== Homo sapiens paralemmin 2 (PALM2) ==

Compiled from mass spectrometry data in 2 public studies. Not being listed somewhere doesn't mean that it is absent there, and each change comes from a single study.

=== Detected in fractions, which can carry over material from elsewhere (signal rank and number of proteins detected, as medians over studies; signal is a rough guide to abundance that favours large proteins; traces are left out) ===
Huh7 cells, nucleus: rank 1000 of 4200 (1 study)

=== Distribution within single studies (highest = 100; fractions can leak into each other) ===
HCC1569 cells 100, HCC1954 cells 62, HCC1937 cells 22, HCC1187 cells 20, down to LCC2 cells 9
BT-20 cells 100, SUM149PT cells 89, MDA-MB-157 cells 71, HCC1143 cells 53, down to MCF7 cells 11